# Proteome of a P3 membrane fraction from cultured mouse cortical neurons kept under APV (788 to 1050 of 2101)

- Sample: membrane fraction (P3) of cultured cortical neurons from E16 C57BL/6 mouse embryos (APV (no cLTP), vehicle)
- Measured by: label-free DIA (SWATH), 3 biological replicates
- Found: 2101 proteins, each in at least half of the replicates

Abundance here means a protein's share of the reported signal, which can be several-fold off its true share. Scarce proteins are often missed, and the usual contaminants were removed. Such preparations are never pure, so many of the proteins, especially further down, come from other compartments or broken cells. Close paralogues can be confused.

Rank	Gene name	Protein id	Protein name	Abundance (ppm)	Found in	Known location
788	Lap3	Q9CPY7	Cytosol aminopeptidase	250	3/3	cytoplasm
789	Gad2	P48320	Glutamate decarboxylase 2	250	3/3	cytoplasm and cytosol
790	Rab1b	Q9D1G1	Ras-related protein Rab-1B	250	3/3	cytoplasm and membrane
791	Api5	O35841	Apoptosis inhibitor 5	250	3/3	nucleus and cytoplasm
792	Atp6ap1	Q9R1Q9	V-type proton ATPase subunit S1	250	3/3	endoplasmic reticulum and cytoplasmic vesicle
793	Ipo7	Q9EPL8	Importin-7	250	3/3	cytoplasm and nucleus
794	Pc	Q05920	Pyruvate carboxylase, mitochondrial	250	3/3	mitochondrion
795	Impdh2	P24547	Inosine-5'-monophosphate dehydrogenase 2	250	3/3	cytoplasm and nucleus
796	Eml2	Q7TNG5	Echinoderm microtubule-associated protein-like 2	250	3/3	cytoplasm and cytoskeleton
797	Naa35	Q6PHQ8	N-alpha-acetyltransferase 35, NatC auxiliary subunit	250	3/3	cytoplasm
798	Hexb	P20060	Beta-hexosaminidase subunit beta	250	3/3	lysosome and cytoplasmic vesicle
799	P4hb	P09103	Protein disulfide-isomerase	250	3/3	endoplasmic reticulum and melanosome
800	Eif4e	P63073	Eukaryotic translation initiation factor 4E	250	3/3	cytoplasm and p-body
801	Gprin1	Q3UNH4	G protein-regulated inducer of neurite outgrowth 1	250	3/3	cell membrane and cell projection
802	Kif2a	P28740	Kinesin-like protein KIF2A	250	3/3	cytoplasm and cytoskeleton
803	Ergic1	Q9DC16	Endoplasmic reticulum-Golgi intermediate compartment protein 1	250	3/3	endoplasmic reticulum and Golgi
804	Psat1	Q99K85	Phosphoserine aminotransferase	250	3/3	
805	Atp2b2	Q9R0K7	Plasma membrane calcium-transporting ATPase 2	250	3/3	cell membrane and apical cell membrane
806	Prkra	Q9WTX2	Interferon-inducible double-stranded RNA-dependent protein kinase activator A	250	3/3	cytoplasm and perinuclear region
807	Coro1b	Q9WUM3	Coronin-1B	240	3/3	cytoplasm and cytoskeleton
808	Aco1	P28271	Cytoplasmic aconitate hydratase	240	3/3	cytoplasm and cytosol
809	Myef2	Q8C854	Myelin expression factor 2	240	3/3	nucleus
810	Skp1	Q9WTX5	S-phase kinase-associated protein 1	240	2/3	
811	Tmco1	Q921L3	Calcium load-activated calcium channel	240	3/3	endoplasmic reticulum and Golgi
812	Atp2b4	Q6Q477	Plasma membrane calcium-transporting ATPase 4	240	3/3	membrane and cell projection
813	Glb1	P23780	Beta-galactosidase	240	3/3	lysosome
814	Lsamp	Q8BLK3	Limbic system-associated membrane protein	240	3/3	cell membrane
815	Prep	Q9QUR6	Prolyl endopeptidase	240	3/3	cytoplasm
816	Paics	Q9DCL9	Bifunctional phosphoribosylaminoimidazole carboxylase/phosphoribosylaminoimidazole succinocarboxamide synthetase	240	3/3	
817	Mapk10/Mapk8/Mapk9	Q61831	Mitogen-activated protein kinase 10	240	2/3	cytoplasm and membrane
818	Idh3g	P70404	Isocitrate dehydrogenase [NAD] subunit gamma 1, mitochondrial	240	3/3	mitochondrion
819	Nampt	Q99KQ4	Nicotinamide phosphoribosyltransferase	240	3/3	nucleus and cytoplasm
820	Nmt2	O70311	Glycylpeptide N-tetradecanoyltransferase 2	240	3/3	cytoplasm and membrane
821	Vps53	Q8CCB4	Vacuolar protein sorting-associated protein 53 homolog	240	3/3	Golgi and endosome membrane
822	Pccb	Q99MN9	Propionyl-CoA carboxylase beta chain, mitochondrial	240	3/3	mitochondrion
823	U2af2	P26369	Splicing factor U2AF 65 kDa subunit	240	3/3	nucleus
824	Aars1	Q8BGQ7	Alanine--tRNA ligase, cytoplasmic	240	3/3	cytoplasm and nucleus
825	Hgs	Q99LI8	Hepatocyte growth factor-regulated tyrosine kinase substrate	240	3/3	cytoplasm and early endosome membrane
826	Btf3l4	Q9CQH7	Transcription factor BTF3 homolog 4	240	3/3	
827	Pals2	Q9JLB0	Protein PALS2	240	3/3	membrane
828	Armc8	Q9DBR3	Armadillo repeat-containing protein 8	240	3/3	nucleus and cytoplasm
829	Itm2c	Q91VK4	Integral membrane protein 2C	240	3/3	lysosome and cell membrane
830	Eif4g3	Q80XI3	Eukaryotic translation initiation factor 4 gamma 3	240	3/3	
831	Cadm2	Q8BLQ9	Cell adhesion molecule 2	240	3/3	cell membrane and synapse
832	Nptxr	Q99J85	Neuronal pentraxin receptor	240	3/3	membrane
833	Nlgn3	Q8BYM5	Neuroligin-3	240	3/3	cell membrane and synapse
834	Mat2b	Q99LB6	Methionine adenosyltransferase 2 subunit beta	240	3/3	
835	Dync1li2	Q6PDL0	Cytoplasmic dynein 1 light intermediate chain 2	240	3/3	cytoplasm and cytoskeleton
836	Plxna4	Q80UG2	Plexin-A4	230	3/3	cell membrane
837	Cdc23	Q8BGZ4	Cell division cycle protein 23 homolog	230	3/3	
838	Clcn6	O35454	H(+)/Cl(-) exchange transporter 6	230	3/3	late endosome membrane
839	Sacm1l	Q9EP69	Phosphatidylinositol-3-phosphatase SAC1	230	3/3	endoplasmic reticulum and Golgi
840	2410002F23Rik	Q3TE80	RIKEN cDNA 2410002F23 gene	230	3/3	
841	Irgq	Q8VIM9	Immunity-related GTPase family Q protein	230	3/3	lysosome and cytoplasmic vesicle
842	Rap2a	Q80ZJ1	Ras-related protein Rap-2a	230	3/3	midbody and cell projection
843	Kif5b	Q61768	Kinesin-1 heavy chain	230	3/3	cytoplasm and cytoskeleton
844	Upf1	Q9EPU0	Regulator of nonsense transcripts 1	230	3/3	cytoplasm and p-body
845	Cyfip2	Q5SQX6	Cytoplasmic FMR1-interacting protein 2	230	3/3	cytoplasm and nucleus
846	Ckap5	A2AGT5	Cytoskeleton-associated protein 5	230	3/3	cytoplasm and cytoskeleton
847	Elp3	Q9CZX0	Elongator complex protein 3	230	3/3	cytoplasm and nucleus
848	Pip5k1c	O70161	Phosphatidylinositol 4-phosphate 5-kinase type-1 gamma	230	3/3	cell membrane and endomembrane system
849	Kpna3	O35344	Importin subunit alpha-4	230	3/3	cytoplasm and nucleus
850	Ppp1r7	Q3UM45	Protein phosphatase 1 regulatory subunit 7	230	3/3	nucleus
851	Trim28	Q62318	Transcription intermediary factor 1-beta	230	3/3	nucleus
852	Acp2	P24638	Lysosomal acid phosphatase	230	3/3	lysosome
853	Lamp1	P11438	Lysosome-associated membrane glycoprotein 1	230	3/3	lysosome and endosome membrane
854	Rab14	Q91V41	Ras-related protein Rab-14	230	3/3	recycling endosome and early endosome membrane
855	Cat	P24270	Catalase	230	3/3	peroxisome
856	Cops6	O88545	COP9 signalosome complex subunit 6	230	3/3	cytoplasm and nucleus
857	Gnai2	P08752	Guanine nucleotide-binding protein G(i) subunit alpha-2	230	3/3	cytoplasm and cytoskeleton
858	Nme2	Q01768	Nucleoside diphosphate kinase B	230	2/3	cytoplasm and cell projection
859	Prss3b	Q9CPN9	trypsin	230	3/3	
860	Uggt1	Q6P5E4	UDP-glucose:glycoprotein glucosyltransferase 1	230	3/3	endoplasmic reticulum
861	Picalm	Q7M6Y3	Phosphatidylinositol-binding clathrin assembly protein	230	3/3	cell membrane and membrane
862	Arhgef7	Q9ES28	Rho guanine nucleotide exchange factor 7	230	3/3	cell junction and focal adhesion
863	Ccdc6	D3YZP9	Coiled-coil domain-containing protein 6	230	3/3	cytoplasm and cytoskeleton
864	Ubfd1	Q78JW9	Ubiquitin domain-containing protein UBFD1	220	3/3	
865	Bag6	Q9Z1R2	Large proline-rich protein BAG6	220	3/3	cytoplasm and cytosol
866	Agl	F8VPN4	Glycogen debranching enzyme	220	3/3	
867	Cars1	Q9ER72	Cysteine--tRNA ligase, cytoplasmic	220	3/3	cytoplasm
868	Cask	O70589	Peripheral plasma membrane protein CASK	220	3/3	nucleus and cytoplasm
869	Rhoa	Q9QUI0	Transforming protein RhoA	220	3/3	cell membrane and cytoplasm
870	Sort1	Q6PHU5	Sortilin	220	3/3	Golgi and endosome membrane
871	Gad1	P48318	Glutamate decarboxylase 1	220	3/3	
872	Agpat3	Q9D517	1-acyl-sn-glycerol-3-phosphate acyltransferase gamma	220	3/3	endoplasmic reticulum and nucleus
873	Cops3	O88543	COP9 signalosome complex subunit 3	220	3/3	cytoplasm and nucleus
874	Arl6ip5	Q8R5J9	PRA1 family protein 3	220	3/3	endoplasmic reticulum and cell membrane
875	Nono	Q99K48	Non-POU domain-containing octamer-binding protein	220	3/3	nucleus and nucleolus
876	Tollip	Q9QZ06	Toll-interacting protein	220	3/3	cytoplasm and endosome
877	Rras2	P62071	Ras-related protein R-Ras2	220	2/3	cell membrane and Golgi
878	Septin2	P42208	Septin-2	220	3/3	cytoplasm and cytoskeleton
879	Sri	Q6P069	Sorcin	220	3/3	cytoplasm and sarcoplasmic reticulum membrane
880	Gstp1	P19157	Glutathione S-transferase P 1	220	3/3	cytoplasm and mitochondrion
881	Adap1	E9PY16	ArfGAP with dual PH domains 1	220	3/3	
882	Gna11	P21278	Guanine nucleotide-binding protein subunit alpha-11	220	2/3	cell membrane and cytoplasm
883	Ggt7	Q99JP7	Glutathione hydrolase 7	220	3/3	membrane
884	Ube2o	Q6ZPJ3	(E3-independent) E2 ubiquitin-conjugating enzyme UBE2O	220	3/3	cytoplasm and nucleus
885	Phf24	Q80TL4	PHD finger protein 24	220	3/3	
886	Rpn2	Q9DBG6	Dolichyl-diphosphooligosaccharide--protein glycosyltransferase subunit 2	220	3/3	endoplasmic reticulum
887	Eea1	Q8BL66	Early endosome antigen 1	220	2/3	cytoplasm and early endosome membrane
888	Actr1a	P61164	Alpha-centractin	220	3/3	cytoplasm and cytoskeleton
889	Ogt	Q8CGY8	UDP-N-acetylglucosamine--peptide N-acetylglucosaminyltransferase 110 kDa subunit	220	3/3	cytoplasm and nucleus
890	Ptprs	B0V2N1	Receptor-type tyrosine-protein phosphatase S	220	3/3	cell membrane and cell projection
891	Ncan	P55066	Neurocan core protein	220	3/3	secreted
892	Acsl4	Q9QUJ7	Long-chain-fatty-acid--CoA ligase 4	220	3/3	mitochondrion and peroxisome
893	Eif3h	Q91WK2	Eukaryotic translation initiation factor 3 subunit H	220	3/3	cytoplasm
894	Kars1	Q99MN1	Lysine--tRNA ligase	210	3/3	cytoplasm and cytosol
895	Alg2	Q9DBE8	Alpha-1,3/1,6-mannosyltransferase ALG2	210	3/3	endoplasmic reticulum
896	Eno2	P17183	Gamma-enolase	210	3/3	cytoplasm and cell membrane
897	Ubap2l	Q80X50	Ubiquitin-associated protein 2-like	210	3/3	nucleus and chromosome
898	Sec23ip	Q6NZC7	SEC23-interacting protein	210	3/3	cytoplasmic vesicle and copii-coated vesicle membrane
899	Abr	Q5SSL4	Active breakpoint cluster region-related protein	210	3/3	cell projection and dendritic spine
900	Etfb	Q9DCW4	Electron transfer flavoprotein subunit beta	210	3/3	mitochondrion
901	Naa15	Q80UM3	N-alpha-acetyltransferase 15, NatA auxiliary subunit	210	3/3	cytoplasm and nucleus
902	Ppp2r5e	Q61151	Serine/threonine-protein phosphatase 2A 56 kDa regulatory subunit epsilon isoform	210	3/3	cytoplasm
903	Sccpdh	Q8R127	Saccharopine dehydrogenase-like oxidoreductase	210	3/3	
904	Hnrnpf	Q9Z2X1	Heterogeneous nuclear ribonucleoprotein F	210	2/3	nucleus and nucleoplasm
905	Prkcb	P68404	Protein kinase C beta type	210	3/3	cytoplasm and nucleus
906	Gga2/Gga3/Gga1	Q6P5E6	ADP-ribosylation factor-binding protein GGA2	210	2/3	Golgi and endosome membrane
907	Gapvd1	Q6PAR5	GTPase-activating protein and VPS9 domain-containing protein 1	210	3/3	membrane and endosome
908	Hnrnpa1	P49312	Heterogeneous nuclear ribonucleoprotein A1	210	3/3	nucleus and cytoplasm
909	Nap1l1	P28656	Nucleosome assembly protein 1-like 1	210	3/3	nucleus and cytoplasm
910	Icam5	Q60625	Intercellular adhesion molecule 5	210	3/3	membrane
911	Septin8	Q8CHH9	Septin-8	210	3/3	cytoplasm and cytoskeleton
912	Rpn1	Q91YQ5	Dolichyl-diphosphooligosaccharide--protein glycosyltransferase subunit 1	210	3/3	endoplasmic reticulum
913	Ogdhl	B2RXT3	2-oxoglutarate dehydrogenase-like, mitochondrial	210	3/3	
914	Cul3	Q9JLV5	Cullin-3	210	3/3	nucleus and Golgi
915	Baiap2	Q8BKX1	BAR/IMD domain-containing adapter protein 2	210	3/3	cytoplasm and membrane
916	Osbpl11	Q8CI95	Oxysterol-binding protein-related protein 11	210	3/3	late endosome membrane and Golgi
917	Ndufv1	Q91YT0	NADH dehydrogenase [ubiquinone] flavoprotein 1, mitochondrial	210	3/3	mitochondrion
918	Abhd12	Q99LR1	Lysophosphatidylserine lipase ABHD12	200	3/3	endoplasmic reticulum and mitochondrion
919	Ago2	Q8CJG0	Protein argonaute-2	200	3/3	cytoplasm and p-body
920	Elavl2	Q60899	ELAV-like protein 2	200	3/3	
921	Tomm34	Q9CYG7	Mitochondrial import receptor subunit TOM34	200	2/3	cytoplasm and mitochondrion
922	Pgrmc2	Q80UU9	Membrane-associated progesterone receptor component 2	200	2/3	membrane and nucleus
923	Pdap1	Q3UHX2	28 kDa heat- and acid-stable phosphoprotein	200	3/3	
924	Ppm1h	Q3UYC0	Protein phosphatase 1H	200	3/3	nucleus and cytoplasm
925	Ahcyl1	Q80SW1	S-adenosylhomocysteine hydrolase-like protein 1	200	3/3	endoplasmic reticulum and cytoplasm
926	Dclk2	Q6PGN3	Serine/threonine-protein kinase DCLK2	200	2/3	cytoplasm and cytoskeleton
927	Slc4a10	Q5DTL9	Sodium-driven chloride bicarbonate exchanger	200	3/3	basolateral cell membrane and apical cell membrane
928	Ppm1e	Q80TL0	Protein phosphatase 1E	200	3/3	nucleus and cytoplasm
929	Dhx9	O70133	ATP-dependent RNA helicase A	200	3/3	nucleus and nucleoplasm
930	Txn	P10639	Thioredoxin	200	3/3	nucleus and cytoplasm
931	Ahcyl2	Q68FL4	Putative adenosylhomocysteinase 3	200	3/3	cytoplasm and microsome
932	Nmt1	O70310	Glycylpeptide N-tetradecanoyltransferase 1	200	3/3	cytoplasm and cytosol
933	Drg2	Q9QXB9	Developmentally-regulated GTP-binding protein 2	200	3/3	nucleus and cytoplasm
934	Rph3a	P47708	Rabphilin-3A	200	3/3	cytoplasmic vesicle and secretory vesicle
935	Msn	P26041	Moesin	200	3/3	cell membrane and cytoplasm
936	Smchd1	Q6P5D8	Structural maintenance of chromosomes flexible hinge domain-containing protein 1	200	2/3	chromosome
937	Cul2	Q9D4H8	Cullin-2	200	3/3	nucleus
938	Gnaq	P21279	Guanine nucleotide-binding protein G(q) subunit alpha	200	3/3	cell membrane and Golgi
939	Trappc4	Q9ES56	Trafficking protein particle complex subunit 4	200	3/3	postsynaptic cell membrane and Golgi
940	Adam22	Q9R1V6	Disintegrin and metalloproteinase domain-containing protein 22	190	3/3	cell membrane and cell projection
941	RO60	O08848	RNA-binding protein Ro60	190	3/3	cytoplasm
942	Ppp3r1	Q63810	Calcineurin subunit B type 1	190	2/3	cytoplasm and cytosol
943	Palm	Q9Z0P4	Paralemmin-1	190	2/3	cell membrane and cell projection
944	Cbr1	P48758	Carbonyl reductase [NADPH] 1	190	3/3	cytoplasm
945	Capn2	O08529	Calpain-2 catalytic subunit	190	3/3	cytoplasm and cell membrane
946	Ctnnb1	Q02248	Catenin beta-1	190	3/3	cytoplasm and nucleus
947	Abi2	P62484	Abl interactor 2	190	3/3	cell projection and lamellipodium
948	Sdhb	Q9CQA3	Succinate dehydrogenase [ubiquinone] iron-sulfur subunit, mitochondrial	190	3/3	mitochondrion
949	Hsd17b10	O08756	3-hydroxyacyl-CoA dehydrogenase type-2	190	3/3	mitochondrion
950	Mvk	Q9R008	Mevalonate kinase	190	3/3	cytoplasm and peroxisome
951	Ykt6	Q9CQW1	Synaptobrevin homolog YKT6	190	3/3	cytoplasm and cytosol
952	Macroh2a1	Q9QZQ8	Core histone macro-H2A.1	190	3/3	nucleus and chromosome
953	Slc8a2	Q8K596	Sodium/calcium exchanger 2	190	3/3	cell membrane and basolateral cell membrane
954	Anapc4	Q91W96	Anaphase-promoting complex subunit 4	190	3/3	nucleus
955	Gnas	Q6R0H7	Guanine nucleotide-binding protein G(s) subunit alpha isoforms XLas	190	3/3	cell membrane and apical cell membrane
956	Atp9a	O70228	Probable phospholipid-transporting ATPase IIA	190	3/3	early endosome membrane and recycling endosome membrane
957	Endod1	Q8C522	Endonuclease domain-containing 1 protein	190	3/3	secreted
958	Dbi	P31786	Acyl-CoA-binding protein	190	2/3	endoplasmic reticulum and Golgi
959	Inpp4a	Q9EPW0	Inositol polyphosphate-4-phosphatase type I A	190	3/3	early endosome membrane and recycling endosome membrane
960	Pfn2	Q9JJV2	Profilin-2	190	2/3	cytoplasm and cytoskeleton
961	Clasp2	Q8BRT1	CLIP-associating protein 2	190	3/3	cytoplasm and cytoskeleton
962	Serpinh1	P19324	Serpin H1	190	3/3	endoplasmic reticulum
963	Dhx15	O35286	ATP-dependent RNA helicase DHX15	190	3/3	nucleus and nucleolus
964	Acot11	Q8VHQ9	Acyl-coenzyme A thioesterase 11	190	3/3	mitochondrion and cytoplasm
965	Gnai1	B2RSH2	Guanine nucleotide-binding protein G(i) subunit alpha-1	190	2/3	nucleus and cytoplasm
966	Sar1a/Sar1b	P36536	Small COPII coat GTPase SAR1A	180	3/3	endoplasmic reticulum and Golgi
967	Cpne5	Q8JZW4	Copine-5	180	2/3	perikaryon and cell projection
968	Cyp51a1	Q8K0C4	Lanosterol 14-alpha demethylase	180	3/3	endoplasmic reticulum and microsome membrane
969	Vps52	Q8C754	Vacuolar protein sorting-associated protein 52 homolog	180	3/3	Golgi and endosome membrane
970	Dmxl1/Dmxl2	Q6PNC0	DmX-like protein 1	180	3/3	
971	Ubxn2b	Q0KL01	UBX domain-containing protein 2B	180	3/3	nucleus and cytoplasm
972	Ntrk2	P15209	BDNF/NT-3 growth factors receptor	180	3/3	cell membrane and endosome membrane
973	Prkar2a	P12367	cAMP-dependent protein kinase type II-alpha regulatory subunit	180	3/3	cytoplasm and cell membrane
974	Itfg1	Q99KW9	T-cell immunomodulatory protein	180	3/3	secreted and membrane
975	Dnaja1	P63037	DnaJ homolog subfamily A member 1	180	3/3	membrane and cytoplasm
976	H1-5	P43276	Histone H1.5	180	2/3	nucleus and chromosome
977	Scp2	P32020	Sterol carrier protein 2	180	3/3	cytoplasm and peroxisome
978	Cd47	Q61735	Leukocyte surface antigen CD47	180	3/3	cell membrane
979	Tln2	Q71LX4	Talin-2	180	3/3	cytoplasm and cell junction
980	Farp1	F8VPU2	FERM, ARHGEF and pleckstrin domain-containing protein 1	180	3/3	cell membrane and synapse
981	Stxbp5	Q8K400	Syntaxin-binding protein 5	180	3/3	cytoplasm and cell membrane
982	Pabpc4	Q6PHQ9	Polyadenylate-binding protein	180	3/3	
983	Eif3m	Q99JX4	Eukaryotic translation initiation factor 3 subunit M	180	3/3	cytoplasm
984	Nrxn2	E9Q7X7	Neurexin-2	180	2/3	presynaptic cell membrane
985	Trim3	Q9R1R2	Tripartite motif-containing protein 3	180	3/3	cytoplasm and early endosome
986	Eif2b5	Q8CHW4	Translation initiation factor eIF2B subunit epsilon	180	3/3	cytoplasm and cytosol
987	Abat	P61922	4-aminobutyrate aminotransferase, mitochondrial	180	3/3	mitochondrion
988	Csde1	Q91W50	Cold shock domain-containing protein E1	180	3/3	cytoplasm and stress granule
989	Epm2aip1	Q8VEH5	EPM2A-interacting protein 1	180	3/3	endoplasmic reticulum
990	Cycs	P62897	Cytochrome c, somatic	180	2/3	mitochondrion
991	Idh2	P54071	Isocitrate dehydrogenase [NADP], mitochondrial	180	3/3	mitochondrion
992	Wasf1	Q8R5H6	Actin-binding protein WASF1	180	3/3	cytoplasm and cytoskeleton
993	Mylk3/Mylk4/Mylk2	Q3UIZ8	Myosin light chain kinase 3	180	2/3	cytoplasm
994	Ctsb	P10605	Cathepsin B	180	2/3	lysosome and melanosome
995	Ass1	P16460	Argininosuccinate synthase	180	3/3	cytoplasm and cytosol
996	Dynlrb1	P62627	Dynein light chain roadblock-type 1	180	2/3	cytoplasm and cytoskeleton
997	Dld	O08749	Dihydrolipoyl dehydrogenase, mitochondrial	180	3/3	mitochondrion and nucleus
998	Btf3	Q64152	Transcription factor BTF3	180	2/3	cytoplasm and nucleus
999	Ttyh1	Q9D3A9	Protein tweety homolog 1	180	3/3	cell membrane
1000	Macf1	Q9QXZ0	Microtubule-actin cross-linking factor 1, isoforms 1/2/3/4	180	3/3	cytoplasm and cytoskeleton
1001	Srcin1	Q9QWI6	SRC kinase signaling inhibitor 1	170	3/3	cytoplasm and cytoskeleton
1002	Slc1a2	P43006	Excitatory amino acid transporter 2	170	3/3	cell membrane
1003	Vbp1	P61759	Prefoldin subunit 3	170	3/3	cytoplasm and nucleus
1004	Osbp	Q3B7Z2	Oxysterol-binding protein 1	170	3/3	cytoplasm and cytosol
1005	Celf4	Q7TSY6	CUGBP Elav-like family member 4	170	3/3	nucleus and cytoplasm
1006	Washc5	Q8C2E7	WASH complex subunit 5	170	3/3	cytoplasm and cytosol
1007	Acaca	Q5SWU9	Acetyl-CoA carboxylase 1	170	3/3	cytoplasm and cytosol
1008	Scg2	Q03517	Secretogranin-2	170	2/3	secreted
1009	Agfg1	Q8K2K6	Arf-GAP domain and FG repeat-containing protein 1	170	2/3	nucleus and cytoplasmic vesicle
1010	Eif3j1/Eif3j2	Q3UGC7	Eukaryotic translation initiation factor 3 subunit J-A	170	3/3	cytoplasm
1011	Mblac2	Q8BL86	Acyl-coenzyme A thioesterase MBLAC2	170	3/3	endoplasmic reticulum and cell membrane
1012	Mcts2/Mcts1	Q9CQ21	Malignant T-cell-amplified sequence 2	170	3/3	cytoplasm
1013	Aldoart1	A6ZI46	Fructose-bisphosphate aldolase	170	2/3	
1014	Cyp46a1	Q9WVK8	Cholesterol 24-hydroxylase	170	3/3	endoplasmic reticulum and microsome membrane
1015	Hadha	Q8BMS1	Trifunctional enzyme subunit alpha, mitochondrial	170	3/3	mitochondrion
1016	Gpc4	P51655	Glypican-4	170	3/3	cell membrane and secreted
1017	Uchl5	Q9WUP7	Ubiquitin carboxyl-terminal hydrolase isozyme L5	170	3/3	cytoplasm and nucleus
1018	Hapln1	Q9QUP5	Hyaluronan and proteoglycan link protein 1	170	2/3	secreted and extracellular space
1019	Ak5	Q920P5	Adenylate kinase isoenzyme 5	170	3/3	cytoplasm
1020	Mark3	Q03141	MAP/microtubule affinity-regulating kinase 3	170	3/3	cell membrane and cell projection
1021	Nefm	P08553	Neurofilament medium polypeptide	170	2/3	cytoplasm and cytoskeleton
1022	Pld3	O35405	5'-3' exonuclease PLD3	170	3/3	endoplasmic reticulum and lysosome
1023	Qki	Q9QYS9	KH domain-containing RNA-binding protein QKI	170	3/3	cytoplasm and nucleus
1024	Park7	Q99LX0	Parkinson disease protein 7 homolog	170	2/3	cell membrane and cytoplasm
1025	Vps51	Q3UVL4	Vacuolar protein sorting-associated protein 51 homolog	170	3/3	Golgi and recycling endosome
1026	Grk2	Q99MK8	Beta-adrenergic receptor kinase 1	170	3/3	cytoplasm and cell membrane
1027	Syngap1	F6SEU4	Ras/Rap GTPase-activating protein SynGAP	170	3/3	membrane and synapse
1028	Slc27a4	Q91VE0	Long-chain fatty acid transport protein 4	170	3/3	endoplasmic reticulum
1029	Snx2	Q9CWK8	Sorting nexin-2	170	3/3	early endosome membrane and cell projection
1030	Habp4	Q9JKS5	Intracellular hyaluronan-binding protein 4	170	3/3	nucleus and cytoplasm
1031	Nefl	P08551	Neurofilament light polypeptide	170	3/3	cell projection and axon
1032	Itgb1	P09055	Integrin beta-1	170	3/3	cell membrane and cell projection
1033	Mtch2	Q791V5	Mitochondrial carrier homolog 2	170	3/3	mitochondrion
1034	Birc6	O88738	Dual E2 ubiquitin-conjugating enzyme/E3 ubiquitin-protein ligase BIRC6	170	3/3	Golgi and endosome
1035	Git1	Q68FF6	ARF GTPase-activating protein GIT1	170	3/3	cytoplasm and presynapse
1036	Tnr	Q8BYI9	Tenascin-R	170	3/3	secreted and extracellular space
1037	Acaa2	Q8BWT1	3-ketoacyl-CoA thiolase, mitochondrial	170	3/3	mitochondrion
1038	Faah	O08914	Fatty-acid amide hydrolase 1	170	3/3	endoplasmic reticulum and Golgi
1039	Drg1	P32233	Developmentally-regulated GTP-binding protein 1	170	3/3	nucleus and cytoplasm
1040	Ipo9	Q91YE6	Importin-9	170	2/3	cytoplasm and nucleus
1041	Prkar1b	P12849	cAMP-dependent protein kinase type I-beta regulatory subunit	170	3/3	cell membrane
1042	Agap3	Q8VHH5	Arf-GAP with GTPase, ANK repeat and PH domain-containing protein 3	170	3/3	cytoplasm
1043	Rad23b	P54728	UV excision repair protein RAD23 homolog B	160	3/3	nucleus and cytoplasm
1044	Rasal1	Q9Z268	RasGAP-activating-like protein 1	160	3/3	
1045	Flna	Q8BTM8	Filamin-A	160	3/3	cytoplasm and cell cortex
1046	Larp1	Q6ZQ58	La-related protein 1	160	3/3	cytoplasm and cytoplasmic granule
1047	Relch	Q148V7	RAB11-binding protein RELCH	160	3/3	recycling endosome and Golgi
1048	Epb41l3	Q9WV92	Band 4.1-like protein 3	160	2/3	cytoplasm and cytoskeleton
1049	Rab12	P35283	Ras-related protein Rab-12	160	3/3	recycling endosome membrane and lysosome
1050	Fkbp2	P45878	Peptidyl-prolyl cis-trans isomerase FKBP2	160	2/3	endoplasmic reticulum